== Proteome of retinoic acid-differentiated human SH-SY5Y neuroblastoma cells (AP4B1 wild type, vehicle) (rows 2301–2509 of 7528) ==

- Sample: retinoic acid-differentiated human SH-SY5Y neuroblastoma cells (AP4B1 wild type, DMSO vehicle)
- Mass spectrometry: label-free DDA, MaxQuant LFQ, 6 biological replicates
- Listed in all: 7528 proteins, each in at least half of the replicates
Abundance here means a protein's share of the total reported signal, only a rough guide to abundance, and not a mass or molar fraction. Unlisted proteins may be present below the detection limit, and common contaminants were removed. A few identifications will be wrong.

- Huntingtin-interacting protein K (HYPK): 55 ppm
- Glutathione S-transferase Mu 2 (GSTM2): 55 ppm
- Large ribosomal subunit protein bL32m (MRPL32): 55 ppm
- Developmentally-regulated GTP-binding protein 1 (DRG1): 55 ppm
- BRISC and BRCA1-A complex member 1 (BABAM1): 55 ppm
- N-chimaerin (CHN1): 55 ppm
- Rho-related GTP-binding protein RhoG (RHOG): 55 ppm
- DnaJ homolog subfamily C member 5 (DNAJC5): 55 ppm
- DNA-directed RNA polymerase II subunit RPB1 (POLR2A): 55 ppm
- GrpE protein homolog 1, mitochondrial (GRPEL1): 55 ppm
- Protein spinster homolog 1 (SPNS1): 55 ppm
- Mothers against decapentaplegic homolog 5 (SMAD5): 55 ppm
- Nuclear receptor-binding protein (NRBP1): 55 ppm
- Nicastrin (NCSTN): 55 ppm
- Microfibril-associated glycoprotein 4 (MFAP4): 55 ppm
- 3-hydroxyisobutyryl-CoA hydrolase, mitochondrial (HIBCH): 55 ppm
- Programmed cell death protein 10 (PDCD10): 55 ppm
- Exocyst complex component 7 (EXOC7): 55 ppm
- Serine/threonine-protein phosphatase 6 catalytic subunit (PPP6C): 55 ppm
- Phosphatidylinositol-binding clathrin assembly protein (PICALM): 55 ppm
- Annexin A11 (ANXA11): 54 ppm
- General transcription factor IIE subunit 1 (GTF2E1): 54 ppm
- Zinc finger CCCH domain-containing protein 18 (ZC3H18): 54 ppm
- CLIP-associating protein 2 (CLASP2): 54 ppm
- Mevalonate kinase (MVK): 54 ppm
- Large ribosomal subunit protein mL50 (MRPL50): 54 ppm
- Tubulin gamma-1 chain (TUBG1/TUBG2): 54 ppm
- Double-stranded RNA-binding protein Staufen homolog 1 (STAU1): 54 ppm
- ELMO domain-containing protein 2 (ELMOD2): 54 ppm
- Unconventional myosin-VI (MYO6): 54 ppm
- Large ribosomal subunit protein uL4m (MRPL4): 54 ppm
- Putative lipid scramblase CLPTM1 (CLPTM1): 54 ppm
- Coiled-coil domain-containing protein 91 (CCDC91): 54 ppm
- Chromodomain-helicase-DNA-binding protein 7 (CHD7): 54 ppm
- PITH domain-containing protein 1 (PITHD1): 54 ppm
- Probable cysteine--tRNA ligase, mitochondrial (CARS2): 54 ppm
- Golgin subfamily A member 4 (GOLGA4): 54 ppm
- Transmembrane protein 192 (TMEM192): 54 ppm
- Vesicle transport through interaction with t-SNAREs homolog 1B (VTI1B): 54 ppm
- Small ribosomal subunit protein uS7m (MRPS7): 54 ppm
- DnaJ homolog subfamily B member 6 (DNAJB6): 54 ppm
- Protein FAM98A (FAM98A): 54 ppm
- Protein argonaute-2 (AGO2): 54 ppm
- Protein NEDD1 (NEDD1): 54 ppm
- mRNA export factor RAE1 (RAE1): 54 ppm
- Huntingtin-interacting protein 1 (HIP1): 54 ppm
- Cytochrome c oxidase subunit 7C, mitochondrial (COX7C): 54 ppm
- Exocyst complex component 1 (EXOC1): 54 ppm
- Serine/threonine-protein kinase PRP4 homolog (PRP4K): 54 ppm
- Serine/threonine-protein kinase 38 (STK38): 53 ppm
- Alpha-tubulin N-acetyltransferase 1 (ATAT1): 53 ppm
- Complex I assembly factor ACAD9, mitochondrial (ACAD9): 53 ppm
- Ubiquitin-conjugating enzyme E2 D1 (UBE2D1): 53 ppm
- N(6)-adenosine-methyltransferase catalytic subunit METTL3 (METTL3): 53 ppm
- Translation initiation factor eIF2B subunit gamma (EIF2B3): 53 ppm
- 5'-AMP-activated protein kinase catalytic subunit alpha-1 (PRKAA1): 53 ppm
- Tyrosine-protein phosphatase non-receptor type 9 (PTPN9): 53 ppm
- Protein flightless-1 homolog (FLII): 53 ppm
- Prolyl endopeptidase-like (PREPL): 53 ppm
- Coxsackievirus and adenovirus receptor (CXADR): 53 ppm
- Beta-soluble NSF attachment protein (NAPB): 53 ppm
- Ribosomal protein S6 kinase beta-1 (RPS6KB1): 53 ppm
- L-xylulose reductase (DCXR): 53 ppm
- Maleylacetoacetate isomerase (GSTZ1): 53 ppm
- MAP/microtubule affinity-regulating kinase 3 (MARK3): 53 ppm
- Signal transducing adapter molecule 1 (STAM): 53 ppm
- Non-lysosomal glucosylceramidase (GBA2): 53 ppm
- Multifunctional procollagen lysine hydroxylase and glycosyltransferase LH3 (PLOD3): 53 ppm
- EKC/KEOPS complex subunit TP53RK (TP53RK): 53 ppm
- Coiled-coil domain-containing protein 12 (CCDC12): 53 ppm
- Divergent protein kinase domain 1A (DIPK1A): 53 ppm
- RING finger protein 214 (RNF214): 53 ppm
- Aspartyl aminopeptidase (DNPEP): 53 ppm
- Succinate dehydrogenase [ubiquinone] iron-sulfur subunit, mitochondrial (SDHB): 53 ppm
- MOB kinase activator 1A (MOB1A): 53 ppm
- Retinoic acid-induced protein 1 (RAI1): 53 ppm
- Translation initiation factor eIF2B subunit beta (EIF2B2): 53 ppm
- Mitochondrial disaggregase (CLPB): 52 ppm
- Mitochondrial import inner membrane translocase subunit TIM50 (TIMM50): 52 ppm
- Chitinase domain-containing protein 1 (CHID1): 52 ppm
- Nuclear pore complex protein Nup214 (NUP214): 52 ppm
- E3 SUMO-protein ligase PIAS4 (PIAS4): 52 ppm
- Small ribosomal subunit protein mS25 (MRPS25): 52 ppm
- Glycerol-3-phosphate dehydrogenase, mitochondrial (GPD2): 52 ppm
- DNA repair protein XRCC1 (XRCC1): 52 ppm
- FERM, ARHGEF and pleckstrin domain-containing protein 1 (FARP1): 52 ppm
- Polyhomeotic-like protein 2 (PHC2): 52 ppm
- Regulator of microtubule dynamics protein 1 (RMDN1): 52 ppm
- Early endosome antigen 1 (EEA1): 52 ppm
- RAC-alpha serine/threonine-protein kinase (AKT1): 52 ppm
- Leucine-rich repeat and WD repeat-containing protein 1 (LRWD1): 52 ppm
- Netrin receptor UNC5C (UNC5C): 52 ppm
- Aminoacylase-1 (ACY1): 52 ppm
- Protein kinase C iota type (PRKCI): 52 ppm
- AP-3 complex subunit sigma-1 (AP3S1): 52 ppm
- Large ribosomal subunit protein uL24m (MRPL24): 52 ppm
- Ubiquitin recognition factor in ER-associated degradation protein 1 (UFD1): 52 ppm
- Zinc finger protein ZPR1 (ZPR1): 52 ppm
- Lysophosphatidylcholine acyltransferase 2 (LPCAT2): 52 ppm
- Serine hydrolase RBBP9 (RBBP9): 52 ppm
- Protein FAM107B (FAM107B): 52 ppm
- RUN and FYVE domain-containing protein 1 (RUFY1): 52 ppm
- G2/mitotic-specific cyclin-B1 (CCNB1): 52 ppm
- Pterin-4-alpha-carbinolamine dehydratase (PCBD1): 52 ppm
- Ubiquitin carboxyl-terminal hydrolase 48 (USP48): 52 ppm
- N-alpha-acetyltransferase 35, NatC auxiliary subunit (NAA35): 52 ppm
- Insulin receptor substrate 2 (IRS2): 52 ppm
- Protein PRRC1 (PRRC1): 52 ppm
- Spermatogenesis-defective protein 39 homolog (VIPAS39): 52 ppm
- Negative elongation factor C/D (NELFCD): 52 ppm
- BLOC-1-related complex subunit 7 (BORCS7): 51 ppm
- Dual specificity mitogen-activated protein kinase kinase 2 (MAP2K2): 51 ppm
- Phosphorylase b kinase regulatory subunit alpha, skeletal muscle isoform (PHKA1): 51 ppm
- Polyadenylate-binding protein-interacting protein 1 (PAIP1): 51 ppm
- NADH dehydrogenase [ubiquinone] 1 beta subcomplex subunit 4 (NDUFB4): 51 ppm
- Seizure 6-like protein 2 (SEZ6L2): 51 ppm
- Tetratricopeptide repeat protein 1 (TTC1): 51 ppm
- Vitamin K epoxide reductase complex subunit 1-like protein 1 (VKORC1L1): 51 ppm
- Elongation factor G, mitochondrial (GFM1): 51 ppm
- 60S ribosome subunit biogenesis protein NIP7 homolog (NIP7): 51 ppm
- Exopolyphosphatase PRUNE1 (PRUNE1): 51 ppm
- Gephyrin (GPHN): 51 ppm
- Cyclin-dependent kinases regulatory subunit 1 (CKS1B): 51 ppm
- SLIT-ROBO Rho GTPase-activating protein 2 (SRGAP2): 51 ppm
- Prenylcysteine oxidase 1-like (PCYOX1L): 51 ppm
- Peroxisomal membrane protein 11B (PEX11B): 51 ppm
- Calcium/calmodulin-dependent protein kinase type II subunit delta (CAMK2D): 51 ppm
- Spindlin-1 (SPIN1): 51 ppm
- Cysteine and glycine-rich protein 1 (CSRP1): 51 ppm
- Inactive tyrosine-protein kinase 7 (PTK7): 51 ppm
- Phostensin (PPP1R18): 51 ppm
- DDRGK domain-containing protein 1 (DDRGK1): 51 ppm
- Vacuolar protein sorting-associated protein 26B (VPS26B): 51 ppm
- Developmentally-regulated GTP-binding protein 2 (DRG2): 51 ppm
- Selenocysteine-specific elongation factor (EEFSEC): 51 ppm
- Lysine-specific demethylase RSBN1L (RSBN1L): 51 ppm
- Tyrosine-protein phosphatase non-receptor type 11 (PTPN11): 51 ppm
- AP-2 complex subunit sigma (AP2S1): 50 ppm
- Metastasis-associated protein MTA1 (MTA1): 50 ppm
- Abl interactor 1 (ABI1): 50 ppm
- Phosphatidylinositol-3-phosphate phosphatase MTMR1 (MTMR1): 50 ppm
- Ubiquinone biosynthesis protein COQ9, mitochondrial (COQ9): 50 ppm
- Protein scribble homolog (SCRIB): 50 ppm
- Serine/threonine-protein kinase Nek9 (NEK9): 50 ppm
- Sorting nexin-27 (SNX27): 50 ppm
- Nuclear distribution protein nudE homolog 1 (NDE1): 50 ppm
- Protein transport protein Sec23A (SEC23A): 50 ppm
- Large ribosomal subunit protein bL19m (MRPL19): 50 ppm
- Protein LSM12 (LSM12): 50 ppm
- Chaperone Ric-8A (RIC8A): 50 ppm
- Phosphoribosyl pyrophosphate synthase-associated protein 1 (PRPSAP1): 50 ppm
- Epoxide hydrolase 1 (EPHX1): 50 ppm
- Nuclear receptor coactivator 7 (NCOA7): 50 ppm
- Cytochrome c oxidase subunit 1 (MT-CO1): 50 ppm
- Transcription elongation factor SPT5 (SUPT5H): 50 ppm
- Heat shock factor-binding protein 1 (HSBP1): 50 ppm
- NADH dehydrogenase [ubiquinone] 1 subunit C2 (NDUFC2/NDUFC2-KCTD14): 50 ppm
- E3 ubiquitin-protein ligase BRE1B (RNF40): 50 ppm
- Deoxyribonuclease TATDN1 (TATDN1): 50 ppm
- Ubiquinol-cytochrome c reductase complex assembly factor 2 (UQCC2): 50 ppm
- Replication factor C subunit 3 (RFC3): 50 ppm
- Carboxypeptidase D (CPD): 50 ppm
- RNA-binding protein 26 (RBM26): 50 ppm
- WD repeat-containing protein 26 (WDR26): 50 ppm
- PH-interacting protein (PHIP): 50 ppm
- Set1/Ash2 histone methyltransferase complex subunit ASH2 (ASH2L): 50 ppm
- Calpastatin (CAST): 50 ppm
- RAD50-interacting protein 1 (RINT1): 50 ppm
- PDZ and LIM domain protein 5 (PDLIM5): 50 ppm
- C-type mannose receptor 2 (MRC2): 50 ppm
- Arylsulfatase A (ARSA): 50 ppm
- Ragulator complex protein LAMTOR3 (LAMTOR3): 50 ppm
- Serine/threonine-protein phosphatase PP1-gamma catalytic subunit (PPP1CC): 50 ppm
- LisH domain-containing protein ARMC9 (ARMC9): 50 ppm
- E3 ubiquitin-protein ligase BRE1A (RNF20): 49 ppm
- TOX high mobility group box family member 4 (TOX4): 49 ppm
- BH3-interacting domain death agonist (BID): 49 ppm
- Ribonuclease H2 subunit B (RNASEH2B): 49 ppm
- Nucleoporin p58/p45 (NUP58): 49 ppm
- NADH-cytochrome b5 reductase 1 (CYB5R1): 49 ppm
- Large ribosomal subunit protein bL28m (MRPL28): 49 ppm
- Cytochrome c oxidase subunit 6A1, mitochondrial (COX6A1): 49 ppm
- WD repeat domain phosphoinositide-interacting protein 2 (WIPI2): 49 ppm
- Spindle assembly abnormal protein 6 homolog (SASS6): 49 ppm
- Transcription factor A, mitochondrial (TFAM): 49 ppm
- Inositol polyphosphate 5-phosphatase OCRL (OCRL): 49 ppm
- Beta-adducin (ADD2): 49 ppm
- Serine/threonine-protein phosphatase 6 regulatory subunit 3 (PPP6R3): 49 ppm
- Large ribosomal subunit protein mL48 (MRPL48): 49 ppm
- Geranylgeranyl transferase type-2 subunit beta (RABGGTB): 49 ppm
- Stromal cell-derived factor 2 (SDF2): 49 ppm
- Rab11 family-interacting protein 1 (RAB11FIP1): 49 ppm
- Persulfide dioxygenase ETHE1, mitochondrial (ETHE1): 49 ppm
- Glucosamine 6-phosphate N-acetyltransferase (GNPNAT1): 49 ppm
- Ribonucleoprotein PTB-binding 1 (RAVER1): 49 ppm
- AP-3 complex subunit beta-1 (AP3B1): 49 ppm
- Small ribosomal subunit protein mS35 (MRPS35): 49 ppm
- CCR4-NOT transcription complex subunit 9 (CNOT9): 49 ppm
- Nuclear pore complex protein Nup160 (NUP160): 49 ppm
- BRISC and BRCA1-A complex member 2 (BABAM2): 49 ppm
- Ras-related protein Rab-6B (RAB6B): 49 ppm
- Protein Jade-1 (JADE1): 49 ppm
- Integrator complex assembly factor BRAT1 (BRAT1): 49 ppm
- Neurocalcin-delta (NCALD): 48 ppm
- Patatin-like phospholipase domain-containing protein 6 (PNPLA6): 48 ppm
- DDB1- and CUL4-associated factor 7 (DCAF7): 48 ppm
- Protein jagunal homolog 1 (JAGN1): 48 ppm
- Mitochondrial import inner membrane translocase subunit TIM44 (TIMM44): 48 ppm
- Condensin complex subunit 3 (NCAPG): 48 ppm